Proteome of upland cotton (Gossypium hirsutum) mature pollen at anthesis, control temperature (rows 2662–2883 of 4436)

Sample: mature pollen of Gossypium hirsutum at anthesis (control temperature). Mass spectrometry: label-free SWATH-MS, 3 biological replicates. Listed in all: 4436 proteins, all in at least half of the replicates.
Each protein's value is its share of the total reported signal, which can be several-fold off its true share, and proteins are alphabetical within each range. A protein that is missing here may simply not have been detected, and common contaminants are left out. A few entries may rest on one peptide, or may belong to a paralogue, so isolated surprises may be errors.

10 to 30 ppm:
{"id": "A0A1U8HH53", "accession": "A0A1U8HH53", "protein name": ""}
{"id": "A0A1U8HTD0", "accession": "A0A1U8HTD0", "protein name": ""}
{"id": "A0A1U8HTF8", "accession": "A0A1U8HTF8", "protein name": ""}
{"id": "A0A1U8I6W9", "accession": "A0A1U8I6W9", "protein name": ""}
{"id": "A0A1U8IMB3", "accession": "A0A1U8IMB3", "protein name": ""}
{"id": "A0A1U8IP17", "accession": "A0A1U8IP17", "protein name": ""}
{"id": "A0A1U8IPV1", "accession": "A0A1U8IPV1", "protein name": ""}
{"id": "A0A1U8JPQ9", "accession": "A0A1U8JPQ9", "protein name": ""}
{"id": "A0A1U8JTA9", "accession": "A0A1U8JTA9", "protein name": ""}
{"id": "A0A1U8JYE6", "accession": "A0A1U8JYE6", "protein name": ""}
{"id": "A0A1U8JZ01", "accession": "A0A1U8JZ01", "protein name": ""}
{"id": "A0A1U8KBS6", "accession": "A0A1U8KBS6", "protein name": ""}
{"id": "A0A1U8KJQ7", "accession": "A0A1U8KJQ7", "protein name": ""}
{"id": "A0A1U8KQP8", "accession": "A0A1U8KQP8", "protein name": ""}
{"id": "A0A1U8LBT3", "accession": "A0A1U8LBT3", "protein name": ""}
{"id": "A0A1U8LN82", "accession": "A0A1U8LN82", "protein name": ""}
{"id": "A0A1U8LNL2", "accession": "A0A1U8LNL2", "protein name": ""}
{"id": "A0A1U8MP18", "accession": "A0A1U8MP18", "protein name": ""}
{"id": "A0A1U8MPM8", "accession": "A0A1U8MPM8", "protein name": ""}
{"id": "A0A1U8MQT6", "accession": "A0A1U8MQT6", "protein name": ""}
{"id": "A0A1U8N526", "accession": "A0A1U8N526", "protein name": ""}
{"id": "A0A1U8NUH8", "accession": "A0A1U8NUH8", "protein name": ""}
{"id": "A0A1U8P3I3", "accession": "A0A1U8P3I3", "protein name": ""}
{"id": "A0A1U8P8J5", "accession": "A0A1U8P8J5", "protein name": ""}
{"id": "A0A1U8PK19", "accession": "A0A1U8PK19", "protein name": ""}
{"id": "A0A1U8PN64", "accession": "A0A1U8PN64", "protein name": ""}
{"id": "ALDH", "accession": "L7UVE5", "protein name": "Mitochondrial aldehyde dehydrogenase"}
{"id": "B5LXY0", "accession": "B5LXY0", "protein name": "Trans-cinnamate 4-monooxygenase"}
{"id": "D2D331", "accession": "D2D331", "protein name": "Starch synthase, chloroplastic/amyloplastic"}
{"id": "FLA12", "accession": "A9XTL7", "protein name": "Fasciclin-like arabinogalactan protein 12"}
{"id": "GS", "accession": "A8WCU8", "protein name": "Glutamine synthetase"}
{"id": "I1T4T6", "accession": "I1T4T6", "protein name": "Sucrose synthase"}
{"id": "LOC107886394", "accession": "A0A1U8HPC7", "protein name": "Lon protease homolog 2, peroxisomal"}
{"id": "LOC107886784", "accession": "A0A1U8HJV7", "protein name": "RNA polymerase II subunit B1 CTD phosphatase RPAP2 homolog"}
{"id": "LOC107887329", "accession": "A0A1U8HLT3", "protein name": "Reticulon-like protein"}
{"id": "LOC107888168", "accession": "A0A1U8HP18", "protein name": "Thaumatin-like protein 1b"}
{"id": "LOC107888311", "accession": "A0A1U8HPA6", "protein name": "40S ribosomal protein S27"}
{"id": "LOC107888354", "accession": "A0A1U8HPF6", "protein name": "Pyrrolidone-carboxylate peptidase"}
{"id": "LOC107888813", "accession": "A0A1U8HX68", "protein name": "60S ribosomal protein L6"}
{"id": "LOC107889097", "accession": "A0A1U8HSE6", "protein name": "Ubiquitin carboxyl-terminal hydrolase"}
{"id": "LOC107889155", "accession": "A0A1U8HSM5", "protein name": "Elongation factor 1-beta 2"}
{"id": "LOC107889232", "accession": "A0A1U8HSW6", "protein name": "Protein STRICTOSIDINE SYNTHASE-LIKE 3"}
{"id": "LOC107889251", "accession": "A0A1U8HSZ4", "protein name": "Isovaleryl-CoA dehydrogenase, mitochondrial"}
{"id": "LOC107889577", "accession": "A0A1U8HU67", "protein name": "Secoisolariciresinol dehydrogenase"}
{"id": "LOC107890563", "accession": "A0A1U8I495", "protein name": "Cytochrome b5"}
{"id": "LOC107891043", "accession": "A0A1U8HYT4", "protein name": "Heat shock cognate 70 kDa protein"}
{"id": "LOC107891182", "accession": "A0A1U8I580", "protein name": "Exocyst subunit Exo70 family protein"}
{"id": "LOC107891439", "accession": "A0A1U8I689", "protein name": "RNA-binding protein Y14"}
{"id": "LOC107891536", "accession": "A0A1U8I0U7", "protein name": "RuvB-like helicase"}
{"id": "LOC107891599", "accession": "A0A1U8I6T3", "protein name": "Superoxide dismutase [Cu-Zn]"}
{"id": "LOC107891922", "accession": "A0A1U8I7Z3", "protein name": "Protein EARLY-RESPONSIVE TO DEHYDRATION 7, chloroplastic"}
{"id": "LOC107893318", "accession": "A0A1U8I6A2", "protein name": "AP complex subunit sigma"}
{"id": "LOC107893400", "accession": "A0A1U8I6Q6", "protein name": "ATP-dependent zinc metalloprotease FTSH 4, mitochondrial"}
{"id": "LOC107893468", "accession": "A0A1U8I6V2", "protein name": "Transmembrane 9 superfamily member"}
{"id": "LOC107894193", "accession": "A0A1U8I9L9", "protein name": "4-hydroxy-3-methylbut-2-enyl diphosphate reductase"}
{"id": "LOC107894206", "accession": "A0A1U8IEZ9", "protein name": "Histone H2A"}
{"id": "LOC107894239", "accession": "A0A1U8I9V0", "protein name": "Thiamine biosynthetic bifunctional enzyme TH1, chloroplastic"}
{"id": "LOC107894667", "accession": "A0A1U8IB16", "protein name": "Acyltransferase-like protein At1g54570, chloroplastic"}
{"id": "LOC107896697", "accession": "A0A1U8IGX2", "protein name": "Peroxisomal fatty acid beta-oxidation multifunctional protein MFP2"}
{"id": "LOC107897011", "accession": "A0A1U8IN58", "protein name": "5'-nucleotidase SurE-like"}
{"id": "LOC107898285", "accession": "A0A1U8ITP6", "protein name": "Auxilin-related protein 2"}
{"id": "LOC107898520", "accession": "A0A1U8IMY0", "protein name": "Ras-related protein RABH1e"}
{"id": "LOC107898976", "accession": "A0A1U8IPJ1", "protein name": "Uncharacterized protein At4g28440"}
{"id": "LOC107899050", "accession": "A0A1U8IPZ6", "protein name": "Guanine nucleotide-binding protein subunit beta-like protein"}
{"id": "LOC107899075", "accession": "A0A1U8IPW3", "protein name": "Probable ribosomal protein S11, mitochondrial"}
{"id": "LOC107900808", "accession": "A0A1U8J093", "protein name": "RGG repeats nuclear RNA binding protein A"}
{"id": "LOC107900854", "accession": "A0A1U8J0H2", "protein name": "Uncharacterized protein isoform X1"}
{"id": "LOC107900905", "accession": "A0A1U8IVQ9", "protein name": "Uncharacterized protein isoform X1"}
{"id": "LOC107901460", "accession": "A0A1U8IXZ5", "protein name": "14-3-3 protein 7"}
{"id": "LOC107901718", "accession": "A0A1U8J525", "protein name": "Trafficking protein particle complex subunit 13 isoform X1"}
{"id": "LOC107901760", "accession": "A0A1U8IZ84", "protein name": "Hypoxanthine phosphoribosyltransferase"}
{"id": "LOC107901766", "accession": "A0A1U8IZ83", "protein name": "2-C-methyl-D-erythritol 4-phosphate cytidylyltransferase"}
{"id": "LOC107903402", "accession": "A0A1U8J3L2", "protein name": "LOW QUALITY PROTEIN: proteasome activator subunit 4-like"}
{"id": "LOC107903879", "accession": "A0A1U8J5B8", "protein name": "PB1 domain-containing protein"}
{"id": "LOC107903886", "accession": "A0A1U8J5C9", "protein name": "Probable acyl-activating enzyme 16, chloroplastic isoform X1"}
{"id": "LOC107903898", "accession": "A0A1U8J5G2", "protein name": "Protein RETICULATA-RELATED 3, chloroplastic"}
{"id": "LOC107904167", "accession": "A0A1U8JB94", "protein name": "Protein BTR1 isoform X3"}
{"id": "LOC107904282", "accession": "A0A1U8JBN4", "protein name": "Carboxypeptidase"}
{"id": "LOC107904306", "accession": "A0A1U8J6Z7", "protein name": "Nucleolar and coiled-body phosphoprotein 1"}
{"id": "LOC107905792", "accession": "A0A1U8JCJ6", "protein name": "Small ribosomal subunit protein uS5c"}
{"id": "LOC107907036", "accession": "A0A1U8JHC4", "protein name": "17.6 kDa class II heat shock protein"}
{"id": "LOC107907465", "accession": "A0A1U8JJ85", "protein name": "Tetratricopeptide repeat protein 1"}
{"id": "LOC107908581", "accession": "A0A1U8JLZ3", "protein name": "serine--tRNA ligase"}
{"id": "LOC107908814", "accession": "A0A1U8JTH8", "protein name": "Coatomer subunit alpha"}
{"id": "LOC107908997", "accession": "A0A1U8JNJ1", "protein name": "Pyruvate kinase"}
{"id": "LOC107909182", "accession": "A0A1U8JTM2", "protein name": "Small nuclear ribonucleoprotein E"}
{"id": "LOC107909453", "accession": "A0A1U8JQB7", "protein name": "Ribosome-binding factor PSRP1, chloroplastic"}
{"id": "LOC107909546", "accession": "A0A1U8JQU7", "protein name": "4-sulfomuconolactone hydrolase"}
{"id": "LOC107909584", "accession": "A0A1U8JQX3", "protein name": "DnaJ homolog subfamily B member 1"}
{"id": "LOC107910566", "accession": "A0A1U8JUK7", "protein name": "ABC transporter B family member 11"}
{"id": "LOC107911917", "accession": "A0A1U8K345", "protein name": "Brefeldin A-inhibited guanine nucleotide-exchange protein 2"}
{"id": "LOC107912906", "accession": "A0A1U8K2J7", "protein name": "Protein-lysine N-methyltransferase LOC107912906"}
{"id": "LOC107913198", "accession": "A0A1U8K3W1", "protein name": "Zerumbone synthase"}
{"id": "LOC107913599", "accession": "A0A1U8K5I4", "protein name": "T-complex protein 1 subunit eta"}
{"id": "LOC107914232", "accession": "A0A1U8KC66", "protein name": "WD repeat-containing protein 82-like"}
{"id": "LOC107914325", "accession": "A0A1U8KDF2", "protein name": "Probable 2-oxoglutarate-dependent dioxygenase At3g50210 isoform X2"}
{"id": "LOC107914429", "accession": "A0A1U8K8L4", "protein name": "Ras-related protein RABC1-like"}
{"id": "LOC107914467", "accession": "A0A1U8KD51", "protein name": "glucose-6-phosphate 1-epimerase"}
{"id": "LOC107914825", "accession": "A0A1U8KA51", "protein name": "Glutaredoxin-dependent peroxiredoxin"}
{"id": "LOC107915169", "accession": "A0A1U8KBG1", "protein name": "NADH dehydrogenase [ubiquinone] 1 alpha subcomplex subunit 6"}
{"id": "LOC107916706", "accession": "A0A1U8KGF2", "protein name": "Triosephosphate isomerase, chloroplastic isoform X1"}
{"id": "LOC107917767", "accession": "A0A1U8KJ40", "protein name": "Uncharacterized protein isoform X1"}
{"id": "LOC107917858", "accession": "A0A1U8KJS4", "protein name": "GrpE protein homolog"}
{"id": "LOC107918070", "accession": "A0A1U8KQS5", "protein name": "peptidylprolyl isomerase"}
{"id": "LOC107918701", "accession": "A0A1U8KMU9", "protein name": "Mavicyanin"}
{"id": "LOC107919834", "accession": "A0A1U8KQG4", "protein name": "Polyadenylate-binding protein RBP45C-like"}
{"id": "LOC107919902", "accession": "A0A1U8KQT6", "protein name": "Uclacyanin-3"}
{"id": "LOC107920064", "accession": "A0A1U8KRG0", "protein name": "BZIP transcription factor 29"}
{"id": "LOC107920237", "accession": "A0A1U8KS80", "protein name": "Ubiquitin carboxyl-terminal hydrolase"}
{"id": "LOC107920363", "accession": "A0A1U8KSU1", "protein name": "Rubisco accumulation factor 1.1, chloroplastic"}
{"id": "LOC107920379", "accession": "A0A1U8KSX6", "protein name": "DNA damage-inducible protein 1-like"}
{"id": "LOC107920489", "accession": "A0A1U8KTE1", "protein name": "Ankyrin-1 isoform X3"}
{"id": "LOC107920503", "accession": "D6N3G8", "protein name": "transaldolase"}
{"id": "LOC107920680", "accession": "A0A1U8KY61", "protein name": "Protein FMP32, mitochondrial"}
{"id": "LOC107920816", "accession": "A0A1U8J381", "protein name": "Inorganic pyrophosphatase TTM2"}
{"id": "LOC107921070", "accession": "A0A1U8KVH4", "protein name": "Ribosome-recycling factor, chloroplastic"}
{"id": "LOC107922651", "accession": "A0A1U8L0R7", "protein name": "DNA-directed RNA polymerases I and III subunit RPAC1"}
{"id": "LOC107922921", "accession": "A0A1U8L651", "protein name": "Mavicyanin"}
{"id": "LOC107923196", "accession": "A0A1U8L2I8", "protein name": "Desiccation-related protein PCC13-62"}
{"id": "LOC107924002", "accession": "A0A1U8L9A6", "protein name": "AAA+ ATPase domain-containing protein"}
{"id": "LOC107924137", "accession": "A0A1U8L5Q6", "protein name": "SMP-30/Gluconolactonase/LRE-like region domain-containing protein"}
{"id": "LOC107924414", "accession": "A0A1U8L6W5", "protein name": "Proline iminopeptidase"}
{"id": "LOC107925215", "accession": "A0A1U8L9R0", "protein name": "Heat shock 70 kDa protein 16 isoform X2"}
{"id": "LOC107925450", "accession": "A0A1U8LAJ4", "protein name": "Malate dehydrogenase"}
{"id": "LOC107925893", "accession": "A0A1U8LFF9", "protein name": "L-galactono-1,4-lactone dehydrogenase, mitochondrial"}
{"id": "LOC107926275", "accession": "A0A1U8LGQ5", "protein name": "26S proteasome regulatory subunit RPN13"}
{"id": "LOC107926288", "accession": "A0A1U8LHE4", "protein name": "Glucosidase 2 subunit beta"}
{"id": "LOC107926324", "accession": "A0A1U8MJS6", "protein name": "Ras-related protein RABH1b"}
{"id": "LOC107926488", "accession": "A0A1U8LHH4", "protein name": "RNA helicase"}
{"id": "LOC107926686", "accession": "A0A1U8LER0", "protein name": "Quinolinate synthase, chloroplastic"}
{"id": "LOC107927760", "accession": "A0A1U8LMF4", "protein name": "DUF7081 domain-containing protein"}
{"id": "LOC107928675", "accession": "A0A1U8LLD6", "protein name": "14 kDa zinc-binding protein"}
{"id": "LOC107930297", "accession": "A0A1U8LVZ8", "protein name": "Protein LHCP TRANSLOCATION DEFECT"}
{"id": "LOC107930732", "accession": "A0A1U8LTP0", "protein name": "Uncharacterized protein isoform X1"}
{"id": "LOC107931035", "accession": "A0A1U8LUP5", "protein name": "Guanine nucleotide-binding protein subunit beta-like protein"}
{"id": "LOC107931933", "accession": "A0A1U8LXY9", "protein name": "60S acidic ribosomal protein P2A"}
{"id": "LOC107932497", "accession": "A0A1U8LZL6", "protein name": "Arogenate dehydratase"}
{"id": "LOC107932797", "accession": "A0A1U8M4C2", "protein name": "DNA-directed RNA polymerases II and IV subunit 5A"}
{"id": "LOC107933413", "accession": "A0A1U8M2T0", "protein name": "Ribosomal RNA-processing protein 40"}
{"id": "LOC107933485", "accession": "A0A1U8M331", "protein name": "Luc7-like protein 3 isoform X1"}
{"id": "LOC107935333", "accession": "A0A1U8MCV8", "protein name": "Uncharacterized protein At2g39795, mitochondrial"}
{"id": "LOC107935658", "accession": "A0A1U8MAB6", "protein name": "Sodium/calcium exchanger NCL"}
{"id": "LOC107935816", "accession": "A0A1U8MAQ7", "protein name": "Adrenodoxin-like protein 2, mitochondrial"}
{"id": "LOC107935849", "accession": "A0A1U8MEF8", "protein name": "Aspartokinase"}
{"id": "LOC107936148", "accession": "A0A1U8MFH2", "protein name": "Prefoldin subunit 3"}
{"id": "LOC107936204", "accession": "A0A1U8MFS0", "protein name": "Pleckstrin homology domain-containing protein 1-like"}
{"id": "LOC107936478", "accession": "A0A1U8MGL1", "protein name": "Signal recognition particle 9 kDa protein"}
{"id": "LOC107937189", "accession": "A0A1U8MFA1", "protein name": "Eukaryotic translation initiation factor"}
{"id": "LOC107937699", "accession": "A0A1U8MKU0", "protein name": "N-terminal kinase-like protein isoform X3"}
{"id": "LOC107938083", "accession": "A0A1U8MII9", "protein name": "PP2A regulatory subunit TAP46"}
{"id": "LOC107938235", "accession": "A0A1U8MMR9", "protein name": "L-ascorbate oxidase homolog"}
{"id": "LOC107938251", "accession": "A0A1U8MJ63", "protein name": "2-alkenal reductase (NADP(+)-dependent) isoform X2"}
{"id": "LOC107938668", "accession": "A0A1U8MP53", "protein name": "Huntingtin-interacting protein K"}
{"id": "LOC107938962", "accession": "A0A1U8MQ56", "protein name": "BAG family molecular chaperone regulator 4 isoform X1"}
{"id": "LOC107941017", "accession": "A0A1U8MT37", "protein name": "ESCRT-related protein CHMP1B"}
{"id": "LOC107942029", "accession": "A0A1U8MWE0", "protein name": "50S ribosomal protein L25"}
{"id": "LOC107942082", "accession": "A0A1U8N066", "protein name": "L-lactate dehydrogenase"}
{"id": "LOC107942500", "accession": "A0A1U8N1J4", "protein name": "Ubiquitin-like protein 5"}
{"id": "LOC107943099", "accession": "A0A1U8MZU9", "protein name": "Nudix hydrolase 26, chloroplastic isoform X1"}
{"id": "LOC107943445", "accession": "A0A1U8N0Q2", "protein name": "Coiled-coil-helix-coiled-coil-helix domain-containing protein 3, mitochondrial-like"}
{"id": "LOC107943561", "accession": "A0A1U8N4P7", "protein name": "Ribosomal protein"}
{"id": "LOC107943589", "accession": "A0A1U8N176", "protein name": "Methyltransferase"}
{"id": "LOC107943709", "accession": "A0A1U8N1L0", "protein name": "Oxysterol-binding protein-related protein 3A"}
{"id": "LOC107944078", "accession": "A0A1U8N6F4", "protein name": "Cullin-4"}
{"id": "LOC107945099", "accession": "A0A1U8N977", "protein name": "SEC1 family transport protein SLY1"}
{"id": "LOC107945380", "accession": "A0A1U8NAA4", "protein name": "Villin-2"}
{"id": "LOC107945394", "accession": "A0A1U8N6Z3", "protein name": "Ras-related protein RABH1e"}
{"id": "LOC107945773", "accession": "A0A1U8NC20", "protein name": "Hexosyltransferase"}
{"id": "LOC107946782", "accession": "A0A1U8NG03", "protein name": "phosphomevalonate kinase"}
{"id": "LOC107946892", "accession": "A0A1U8NFY0", "protein name": "LOW QUALITY PROTEIN: probable beta-1,4-xylosyltransferase IRX10L"}
{"id": "LOC107946899", "accession": "A0A1U8NCY1", "protein name": "Ribonuclease"}
{"id": "LOC107947556", "accession": "A0A1U8NI32", "protein name": "Stress-related protein"}
{"id": "LOC107948512", "accession": "A0A1U8NI82", "protein name": "40S ribosomal protein S5"}
{"id": "LOC107949011", "accession": "A0A1U8NK16", "protein name": "50S ribosomal protein L15"}
{"id": "LOC107949140", "accession": "A0A1U8NJU3", "protein name": "NADH:quinone reductase"}
{"id": "LOC107949230", "accession": "A0A1U8NKT7", "protein name": "Thioredoxin X, chloroplastic"}
{"id": "LOC107949993", "accession": "A0A1U8NQJ1", "protein name": "ATP-dependent 6-phosphofructokinase"}
{"id": "LOC107950557", "accession": "A0A1U8NPK5", "protein name": "Protein ECERIFERUM 7"}
{"id": "LOC107951361", "accession": "A0A1U8NV64", "protein name": "Membrane-associated 30 kDa protein, chloroplastic"}
{"id": "LOC107951801", "accession": "A0A1U8NTX6", "protein name": "DNA gyrase subunit B"}
{"id": "LOC107952821", "accession": "A0A1U8NZJ8", "protein name": "Kanadaptin isoform X3"}
{"id": "LOC107952885", "accession": "A0A1U8NZQ7", "protein name": "Succinate--CoA ligase [ADP-forming] subunit beta, mitochondrial"}
{"id": "LOC107952967", "accession": "A0A1U8P002", "protein name": "pyridoxal 5'-phosphate synthase"}
{"id": "LOC107953094", "accession": "A0A1U8NY47", "protein name": "Uncharacterized protein"}
{"id": "LOC107953544", "accession": "A0A1U8P1Z9", "protein name": "Mannose-1-phosphate guanyltransferase alpha"}
{"id": "LOC107953545", "accession": "A0A1U8P2E3", "protein name": "UPF0426 protein At1g28150, chloroplastic"}
{"id": "LOC107953552", "accession": "A0A1U8NZK4", "protein name": "Protein-L-isoaspartate O-methyltransferase"}
{"id": "LOC107953591", "accession": "A0A1U8NZP0", "protein name": "Succinate dehydrogenase assembly factor 2, mitochondrial"}
{"id": "LOC107953836", "accession": "A0A1U8P325", "protein name": "E2 ubiquitin-conjugating enzyme"}
{"id": "LOC107953925", "accession": "A0A1U8P3E3", "protein name": "ATP-dependent Clp protease proteolytic subunit"}
{"id": "LOC107954014", "accession": "A0A1U8P1H4", "protein name": "Glyoxylate/succinic semialdehyde reductase 1"}
{"id": "LOC107954270", "accession": "A0A1U8P4L4", "protein name": "Uncharacterized protein"}
{"id": "LOC107954367", "accession": "A0A1U8P2G6", "protein name": "Cytochrome c oxidase subunit 5C"}
{"id": "LOC107954580", "accession": "A0A1U8P381", "protein name": "Proteasome subunit beta"}
{"id": "LOC107954830", "accession": "A0A1U8P6R6", "protein name": "Eukaryotic peptide chain release factor subunit 1-3"}
{"id": "LOC107955219", "accession": "A0A1U8P5Q6", "protein name": "Uncharacterized protein"}
{"id": "LOC107955391", "accession": "A0A1U8P8N8", "protein name": "Chloroplast envelope quinone oxidoreductase homolog"}
{"id": "LOC107957008", "accession": "A0A1U8P9V0", "protein name": "Phosducin-like protein 3"}
{"id": "LOC107957056", "accession": "A0A1U8PCH3", "protein name": "Non-specific lipid-transfer protein"}
{"id": "LOC107957271", "accession": "A0A1U8PD95", "protein name": "LOW QUALITY PROTEIN: probable xyloglucan endotransglucosylase/hydrolase protein 21"}
{"id": "LOC107957705", "accession": "A0A1U8PEN6", "protein name": "Co-chaperone protein p23"}
{"id": "LOC107958158", "accession": "A0A1U8PDR2", "protein name": "MFP1 attachment factor 1"}
{"id": "LOC107958208", "accession": "A0A1U8PGR2", "protein name": "Protein FREE1"}
{"id": "LOC107958294", "accession": "A0A1U8PH21", "protein name": "Large ribosomal subunit protein uL4m"}
{"id": "LOC107958483", "accession": "A0A1U8PEW9", "protein name": "Uncharacterized protein"}
{"id": "LOC107958560", "accession": "A0A1U8PI28", "protein name": "RuBisCO large subunit-binding protein subunit alpha"}
{"id": "LOC107958686", "accession": "A0A1U8PFM5", "protein name": "Uncharacterized protein At2g34160"}
{"id": "LOC107958927", "accession": "A0A1U8PJ56", "protein name": "Trafficking protein particle complex subunit"}
{"id": "LOC107958964", "accession": "A0A1U8PGU3", "protein name": "ER membrane protein complex subunit 4"}
{"id": "LOC107959332", "accession": "A0A1U8PI34", "protein name": "Zinc finger CCCH domain-containing protein 14"}
{"id": "LOC107959857", "accession": "A0A1U8PMQ9", "protein name": "50S ribosomal protein L12, chloroplastic"}
{"id": "LOC107959879", "accession": "A0A1U8PK18", "protein name": "2-oxoglutarate dehydrogenase, mitochondrial"}
{"id": "LOC107962253", "accession": "A0A1U8PSA8", "protein name": "Guanylate-binding protein 1"}
{"id": "LOC107962433", "accession": "A0A1U8PT51", "protein name": "phosphoglycerate mutase (2,3-diphosphoglycerate-dependent)"}
{"id": "LOC107962618", "accession": "A0A1U8PTU8", "protein name": "Methyltransferase FkbM domain-containing protein"}
{"id": "LOC107962933", "accession": "A0A1U8PXH9", "protein name": "5-methyltetrahydropteroyltriglutamate--homocysteine S-methyltransferase"}
{"id": "LOC107962949", "accession": "A0A1U8PV65", "protein name": "low-specificity L-threonine aldolase"}
{"id": "LOC107963855", "accession": "A0A1U8PXG7", "protein name": "Glycosyltransferase"}
{"id": "LOC121203006", "accession": "A0A1U8P040", "protein name": "Protein FLX-like 4"}
{"id": "psaC", "accession": "H9LGZ5", "protein name": "Photosystem I iron-sulfur center"}
{"id": "psbC", "accession": "H9LIB4", "protein name": "Photosystem II CP43 reaction center protein"}
{"id": "TF3", "accession": "A6YSM8", "protein name": "Transcription factor TF3"}